**Acyl-CoA dehydrogenase (PP_0925) in Pseudomonas putida**

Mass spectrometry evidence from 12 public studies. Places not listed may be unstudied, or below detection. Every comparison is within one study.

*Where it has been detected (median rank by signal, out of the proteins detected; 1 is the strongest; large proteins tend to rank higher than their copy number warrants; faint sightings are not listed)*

- cultured cells: no. 820 of 2000 (12 studies, middle half 780 to 1000)

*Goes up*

- CRISPRi PP_0812+PP_0813 vs control strain — Pseudomonas putida KT2440 CRISPRi strains engineered for isoprenol production — 1.6× (n=3)

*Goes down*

- CRISPRi of PP_0226, PP_0597, PP_4678 vs control strain — Pseudomonas putida KT2440 cultures — 2.9× (n=3)
- CRISPRi of PP_0226, PP_2339, PP_3365 vs control strain — Pseudomonas putida KT2440 cultures — 3.5× (n=3)